KLHDC4, Kelch domain containing 4, Chlorocebus sabaeus [A0A0D9S231]

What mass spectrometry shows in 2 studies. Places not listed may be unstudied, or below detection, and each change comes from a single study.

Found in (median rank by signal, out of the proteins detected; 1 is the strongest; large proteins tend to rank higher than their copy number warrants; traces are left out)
Vero E6 cells: rank 1700 of 4000 (1 study)
Vero E6 cells (Chlorocebus sabaeus with Severe acute respiratory syndrome coronavirus 2): rank 2900 of 4300 (1 study)
COS-7 cells: rank 5100 of 7900 (1 study)